## Amino acids, glucose and lactate in red-cell-based perfusion fluid before normothermic perfusion of human circulatory-death donor kidneys

Kidneys from donors after circulatory death, which experience a period of warm ischemia before retrieval, were declined for transplantation, cold-stored in IGL-1 and flushed with Ringer's solution before normothermic perfusion with a red-blood-cell-based perfusate. This sample was drawn from the circuit before the kidney was mounted, giving the starting composition of the perfusion fluid. Glucose, lactate and amino acids were measured with a targeted LC-MS panel.

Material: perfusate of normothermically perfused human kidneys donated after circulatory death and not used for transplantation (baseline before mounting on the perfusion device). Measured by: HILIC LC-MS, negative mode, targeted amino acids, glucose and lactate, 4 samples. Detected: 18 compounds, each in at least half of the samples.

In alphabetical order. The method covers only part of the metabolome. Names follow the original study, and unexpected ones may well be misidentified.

Alanine; Arginine; Asparagine; Glucose; Glutamic acid; Glutamine; Glycine; Lactic acid; Leucine or Isoleucine; Methionine; Ornithine; Phenylalanine; Proline; Serine; Threonine; Tryptophan; Tyrosine; Valine.